## APZ42_030508, 26S Protease regulatory subunit 6B in Daphnia magna

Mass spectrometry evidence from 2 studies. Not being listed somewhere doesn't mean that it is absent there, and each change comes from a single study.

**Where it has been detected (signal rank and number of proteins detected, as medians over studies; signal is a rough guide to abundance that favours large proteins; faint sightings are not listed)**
gut [#770 of 5000 (1 study)]
whole organism [#740 of 2300 (1 study)]
whole body [#1000 of 4400 (1 study)]